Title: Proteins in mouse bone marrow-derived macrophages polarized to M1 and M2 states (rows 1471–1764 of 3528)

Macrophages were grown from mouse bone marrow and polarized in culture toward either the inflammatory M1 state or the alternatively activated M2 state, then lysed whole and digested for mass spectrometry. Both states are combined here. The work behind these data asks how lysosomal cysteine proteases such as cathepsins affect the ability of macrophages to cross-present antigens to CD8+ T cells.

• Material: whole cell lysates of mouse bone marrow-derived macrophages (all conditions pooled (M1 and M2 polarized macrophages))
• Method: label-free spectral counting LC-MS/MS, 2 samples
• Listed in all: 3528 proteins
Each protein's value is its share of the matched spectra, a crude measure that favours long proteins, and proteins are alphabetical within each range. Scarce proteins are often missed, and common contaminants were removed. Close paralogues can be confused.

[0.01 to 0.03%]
gene,description
Aarsd1,Alanyl-tRNA editing protein Aarsd1
Abcc1,Multidrug resistance-associated protein 1
Abcd1,ATP-binding cassette sub-family D member 1
Abraxas2,BRISC complex subunit Abraxas 2
Acad9,"Complex I assembly factor ACAD9, mitochondrial"
Acbd3,Golgi resident protein GCP60
Add1,Alpha-adducin
Adrm1,Proteasomal ubiquitin receptor ADRM1
Agfg1,Arf-GAP domain and FG repeat-containing protein 1
Aip,AH receptor-interacting protein
Ak3,"GTP:AMP phosphotransferase AK3, mitochondrial"
Aldh16a1,Aldehyde dehydrogenase family 16 member A1
Aldh1b1,"Aldehyde dehydrogenase X, mitochondrial"
Aldh7a1,Alpha-aminoadipic semialdehyde dehydrogenase
Alox5ap,Arachidonate 5-lipoxygenase-activating protein
Anp32e,Acidic leucine-rich nuclear phosphoprotein 32 family member E
Ap3m1,AP-3 complex subunit mu-1
Apaf1,Apoptotic protease-activating factor 1
Apmap,Adipocyte plasma membrane-associated protein
Arfgap2,ADP-ribosylation factor GTPase-activating protein 2
Atp5me,"ATP synthase F(0) complex subunit e, mitochondrial"
Atp5mg,"ATP synthase F(0) complex subunit g, mitochondrial"
Atp6ap2,Renin receptor
Atrx,Transcriptional regulator ATRX
B2m,Beta-2-microglobulin
Babam1,BRISC and BRCA1-A complex member 1
Bag6,Large proline-rich protein BAG6
Baiap2,BAR/IMD domain-containing adapter protein 2
Bak1,Bcl-2 homologous antagonist/killer
Bclaf1,Bcl-2-associated transcription factor 1
Birc6,Dual E2 ubiquitin-conjugating enzyme/E3 ubiquitin-protein ligase BIRC6
Brcc3,Lys-63-specific deubiquitinase BRCC36
Brk1,Protein BRICK1
C3,Complement C3
Cbx5,Chromobox protein homolog 5
Cc2d1b,Coiled-coil and C2 domain-containing protein 1B
Ccdc88b,Coiled-coil domain-containing protein 88B
Ccdc93,Coiled-coil domain-containing protein 93
Cd14,Monocyte differentiation antigen CD14
Cdc42bpb,Serine/threonine-protein kinase MRCK beta
Cdk18,Cyclin-dependent kinase 18
Cdk5rap3,CDK5 regulatory subunit-associated protein 3
Cdkn2aip,CDKN2A-interacting protein
Cep170,Centrosomal protein of 170 kDa
Cherp,Calcium homeostasis endoplasmic reticulum protein
Chmp5,Charged multivesicular body protein 5
Clasp2,CLIP-associating protein 2
Clip2,CAP-Gly domain-containing linker protein 2
Clptm1,Putative lipid scramblase CLPTM1
Cnbp,CCHC-type zinc finger nucleic acid binding protein
Cnp,"2',3'-cyclic-nucleotide 3'-phosphodiesterase"
Commd5,COMM domain-containing protein 5
Cops3,COP9 signalosome complex subunit 3
Cops5,COP9 signalosome complex subunit 5
Cops6,COP9 signalosome complex subunit 6
Cops7a,COP9 signalosome complex subunit 7a
Cops8,COP9 signalosome complex subunit 8
Copz1,Coatomer subunit zeta-1
Cpsf1,Cleavage and polyadenylation specificity factor subunit 1
Creld2,Protein disulfide isomerase Creld2
Cyc1,"Cytochrome c1, heme protein, mitochondrial"
Dck,Deoxycytidine kinase
Ddx23,Probable ATP-dependent RNA helicase DDX23
Denr,Density-regulated protein
Dhfr,Dihydrofolate reductase
Dhx58,ATP-dependent RNA helicase DHX58
Diaph2,Protein diaphanous homolog 2
Dnajb1,DnaJ homolog subfamily B member 1
Dnase2,Deoxyribonuclease-2-alpha
Dok1,Docking protein 1
Drg1,Developmentally-regulated GTP-binding protein 1
Drg2,Developmentally-regulated GTP-binding protein 2
Dync1li2,Cytoplasmic dynein 1 light intermediate chain 2
Dynll1,"Dynein light chain 1, cytoplasmic"
Eif1a,Eukaryotic translation initiation factor 1A
Eif2ak2,"Interferon-induced, double-stranded RNA-activated protein kinase"
Emb,Embigin
Emc2,ER membrane protein complex subunit 2
Eps8,Epidermal growth factor receptor kinase substrate 8
Exoc4,Exocyst complex component 4
Fabp4,"Fatty acid-binding protein, adipocyte"
Faf2,FAS-associated factor 2
Fcer1g,High affinity immunoglobulin epsilon receptor subunit gamma
Fcho2,F-BAR domain only protein 2
Fis1,Mitochondrial fission 1 protein
Fkbp2,Peptidyl-prolyl cis-trans isomerase FKBP2
Fkbp3,Peptidyl-prolyl cis-trans isomerase FKBP3
Fkbp5,Peptidyl-prolyl cis-trans isomerase FKBP5
Flot1,Flotillin-1
Ftl1,Ferritin light chain 1
Gaa,Lysosomal alpha-glucosidase
Galk2,N-acetylgalactosamine kinase
Galnt7,N-acetylgalactosaminyltransferase 7
Gatd3,"Glutamine amidotransferase-like class 1 domain-containing protein 3, mitochondrial"
Gclm,Glutamate--cysteine ligase regulatory subunit
Gga1,ADP-ribosylation factor-binding protein GGA1
Glmp,Glycosylated lysosomal membrane protein
Glo1,Lactoylglutathione lyase
Gm58354,"Predicted gene, 58354"
Gm6793,Heterogeneous nuclear ribonucleoprotein A3
Gmds,"GDP-mannose 4,6 dehydratase"
Gmfb,Glia maturation factor beta
Gmip,GEM-interacting protein
Gng12,Guanine nucleotide-binding protein G(I)/G(S)/G(O) subunit gamma-12
Gng2,Guanine nucleotide-binding protein G(I)/G(S)/G(O) subunit gamma-2
Golga2,Golgin subfamily A member 2
Gorasp2,Golgi reassembly-stacking protein 2
Gpd1l,Glycerol-3-phosphate dehydrogenase 1-like protein
Grk2,Beta-adrenergic receptor kinase 1
Gstp1,Glutathione S-transferase P 1
H2az1,Histone H2A.Z
Hm13,Signal peptide peptidase
Hnrnpdl,Heterogeneous nuclear ribonucleoprotein D-like
Hnrnph2,Heterogeneous nuclear ribonucleoprotein H2
Hspbp1,Hsp70-binding protein 1
Htra2,"Serine protease HTRA2, mitochondrial"
Ifi47,GTP-binding protein
Igbp1,Immunoglobulin-binding protein 1
Il16,Pro-interleukin-16
Ipo4,Importin-4
Irf2bp2,Interferon regulatory factor 2-binding protein 2
Irf5,Interferon regulatory factor 5
Irgm1,Immunity-related GTPase family M protein 1
Isoc1,Isochorismatase domain-containing protein 1
Isoc2a,Isochorismatase domain-containing protein 2A
Itpa,Inosine triphosphate pyrophosphatase
Jpt2,Jupiter microtubule associated homolog 2
Kcnab2,Voltage-gated potassium channel subunit beta-2
Klc1,Kinesin light chain 1
Ktn1,Kinectin
Lactb,"Serine beta-lactamase-like protein LACTB, mitochondrial"
Lamtor1,Ragulator complex protein LAMTOR1
Lamtor3,Ragulator complex protein LAMTOR3
Lbr,Delta(14)-sterol reductase LBR
Lcp2,Lymphocyte cytosolic protein 2
Letm1,Mitochondrial proton/calcium exchanger protein
Lgals9,Galectin-9
Lilrb4a,Leukocyte immunoglobulin-like receptor subfamily B member 4A
Lims1,LIM and senescent cell antigen-like-containing domain protein 1
Mcl1,Induced myeloid leukemia cell differentiation protein Mcl-1 homolog
Mcts1,Malignant T-cell-amplified sequence 1
Mical1,[F-actin]-monooxygenase MICAL1
Mindy1,Ubiquitin carboxyl-terminal hydrolase MINDY-1
Mmut,"Methylmalonyl-CoA mutase, mitochondrial"
Mrpl12,Large ribosomal subunit protein bL12m
Msh2,DNA mismatch repair protein Msh2
Mtarc2,Mitochondrial amidoxime reducing component 2
Naa50,N-alpha-acetyltransferase 50
Nae1,NEDD8-activating enzyme E1 regulatory subunit
Nagk,N-acetyl-D-glucosamine kinase
Napg,Gamma-soluble NSF attachment protein
Nasp,Nuclear autoantigenic sperm protein
Naxe,NAD(P)H-hydrate epimerase
Ncbp1,Nuclear cap-binding protein subunit 1
Ndufa10,"NADH dehydrogenase [ubiquinone] 1 alpha subcomplex subunit 10, mitochondrial"
Ndufa9,"NADH dehydrogenase [ubiquinone] 1 alpha subcomplex subunit 9, mitochondrial"
Ndufb10,NADH dehydrogenase [ubiquinone] 1 beta subcomplex subunit 10
Ndufs2,"NADH dehydrogenase [ubiquinone] iron-sulfur protein 2, mitochondrial"
Ndufs3,"NADH dehydrogenase [ubiquinone] iron-sulfur protein 3, mitochondrial"
Ndufv2,"NADH dehydrogenase [ubiquinone] flavoprotein 2, mitochondrial"
Nek7,Serine/threonine-protein kinase Nek7
Nit2,Omega-amidase NIT2
Nolc1,Nucleolar and coiled-body phosphoprotein 1
Nptn,Neuroplastin
Nsdhl,"Sterol-4-alpha-carboxylate 3-dehydrogenase, decarboxylating"
Nt5c2,Cytosolic purine 5'-nucleotidase
Nudt21,Cleavage and polyadenylation specificity factor subunit 5
Nup133,Nuclear pore complex protein Nup133
Nup50,Nuclear pore complex protein Nup50
Ociad1,OCIA domain-containing protein 1
Osgep,tRNA N6-adenosine threonylcarbamoyltransferase
Pafah1b2,Platelet-activating factor acetylhydrolase IB subunit alpha2
Papss1,Bifunctional 3'-phosphoadenosine 5'-phosphosulfate synthase 1
Parp3,Protein mono-ADP-ribosyltransferase PARP3
Pdcd5,Programmed cell death protein 5
Pdcl3,Phosducin-like protein 3
Pds5a,Sister chromatid cohesion protein PDS5 homolog A
Peak1,Inactive tyrosine-protein kinase PEAK1
Pef1,Peflin
Pfdn2,Prefoldin subunit 2
Pgrmc1,Membrane-associated progesterone receptor component 1
Pgrmc2,Membrane-associated progesterone receptor component 2
Phf11,PHD finger protein 11
Pi4ka,Phosphatidylinositol 4-kinase alpha
Pin1,Peptidyl-prolyl cis-trans isomerase NIMA-interacting 1
Pip4k2a,Phosphatidylinositol 5-phosphate 4-kinase type-2 alpha
Plrg1,Pleiotropic regulator 1
Pltp,Phospholipid transfer protein
Pon2,Serum paraoxonase/arylesterase 2
Ppid,Peptidyl-prolyl cis-trans isomerase D
Ppm1a,Protein phosphatase 1A
Ppm1g,Protein phosphatase 1G
Ppp4r2,Serine/threonine-protein phosphatase 4 regulatory subunit 2
Prkaa1,5'-AMP-activated protein kinase catalytic subunit alpha-1
Prrc1,Protein PRRC1
Psmb10,Proteasome subunit beta type-10
Psmd9,26S proteasome non-ATPase regulatory subunit 9
Pstpip1,Proline-serine-threonine phosphatase-interacting protein 1
Ptp4a2,Protein tyrosine phosphatase type IVA 2
Ptpa,Serine/threonine-protein phosphatase 2A activator
Pycr2,Pyrroline-5-carboxylate reductase 2
Pym1,Partner of Y14 and mago
Q6PIU9,Uncharacterized protein FLJ45252 homolog
Qki,KH domain-containing RNA-binding protein QKI
Rab35,Ras-related protein Rab-35
Rab3gap2,Rab3 GTPase-activating protein non-catalytic subunit
Rad21,Double-strand-break repair protein rad21 homolog
Rap1a,Ras-related protein Rap-1A
Rap1gds1,Rap1 GTPase-GDP dissociation stimulator 1
Rassf2,Ras association domain-containing protein 2
Rbbp4,Histone-binding protein RBBP4
Rcn2,Reticulocalbin-2
Rel,Proto-oncogene c-Rel
Rfc2,Replication factor C subunit 2
Rgs10,Regulator of G-protein signaling 10
Rpa3,Replication protein A 14 kDa subunit
Rpl19,Large ribosomal subunit protein eL19
Rpl28,Large ribosomal subunit protein eL28
Rpl31,Large ribosomal subunit protein eL31
Rpl34,Large ribosomal subunit protein eL34
Rpl35a,Large ribosomal subunit protein eL33
Rpl36,Large ribosomal subunit protein eL36
Rpl37a,Large ribosomal subunit protein eL43
Rps27,Small ribosomal subunit protein eS27
Rps28,Small ribosomal subunit protein eS28
Rps29,Small ribosomal subunit protein uS14
Rraga,Ras-related GTP-binding protein A
Rras,Ras-related protein R-Ras
S100a6,Protein S100-A6
Safb,Scaffold attachment factor B1
Samd9l,Sterile alpha motif domain-containing protein 9-like
Sar1a,Small COPII coat GTPase SAR1A
Sart1,U4/U6.U5 tri-snRNP-associated protein 1
Sbds,Ribosome maturation protein SBDS
Scly,Selenocysteine lyase
Sdcbp,Syntenin-1
Sec11a,Signal peptidase complex catalytic subunit SEC11A
Sec16a,Protein transport protein Sec16A
Sec61a1,Protein transport protein Sec61 subunit alpha isoform 1
Sf3a2,Splicing factor 3A subunit 2
Skic8,Superkiller complex protein 8
Slc12a9,Solute carrier family 12 member 9
Slc15a3,Solute carrier family 15 member 3
Slc25a22,Mitochondrial glutamate carrier 1
Slc2a6,"Solute carrier family 2, facilitated glucose transporter member 6"
Smap2,Stromal membrane-associated protein 2
Snap29,Synaptosomal-associated protein 29
Snu13,NHP2-like protein 1
Snx30,Sorting nexin-30
Son,Protein SON
Sp110,Sp110 nuclear body protein
Sptlc1,Serine palmitoyltransferase 1
Srp54,Signal recognition particle subunit SRP54
Srpra,Signal recognition particle receptor subunit alpha
Stab1,Stabilin-1
Stap1,Signal-transducing adaptor protein 1
Stat2,Signal transducer and activator of transcription 2
Stat6,Signal transducer and transcription activator 6
Stk38,Serine/threonine-protein kinase 38
Strn,Striatin
Surf4,Surfeit locus protein 4
Syap1,Synapse-associated protein 1
Tbcb,Tubulin-folding cofactor B
Tcerg1,Transcription elongation regulator 1
Tm9sf2,Transmembrane 9 superfamily member 2
Tmed2,Transmembrane emp24 domain-containing protein 2
Tmed7,Transmembrane emp24 domain-containing protein 7
Tnpo3,Transportin-3
Tomm22,Mitochondrial import receptor subunit TOM22 homolog
Tomm40,Mitochondrial import receptor subunit TOM40 homolog
Tor1b,Torsin-1B
Trafd1,TRAF-type zinc finger domain-containing protein 1
Trappc12,Trafficking protein particle complex subunit 12
Trappc3,Trafficking protein particle complex subunit 3
Trpv2,Transient receptor potential cation channel subfamily V member 2
Tsfm,"Elongation factor Ts, mitochondrial"
Tuba1a,Tubulin alpha-1A chain
Txlna,Alpha-taxilin
Txndc12,Thioredoxin domain-containing protein 12
U2af1,Splicing factor U2AF 35 kDa subunit
Uba7,Ubiquitin-like modifier-activating enzyme 7
Ube2i,SUMO-conjugating enzyme UBC9
Ube2k,Ubiquitin-conjugating enzyme E2 K
Ube4b,Ubiquitin conjugation factor E4 B
Vcpip1,Deubiquitinating protein VCPIP1
Vma22,Vacuolar ATPase assembly protein VMA22
Vps16,Vacuolar protein sorting-associated protein 16 homolog
Vps25,Vacuolar protein-sorting-associated protein 25
Vps33a,Vacuolar protein sorting-associated protein 33A
Wdfy2,WD repeat and FYVE domain-containing protein 2
Wdr81,WD repeat-containing protein 81
Ythdf3,YTH domain-containing family protein 3
Zc3h4,Zinc finger CCCH domain-containing protein 4
Zmpste24,CAAX prenyl protease 1 homolog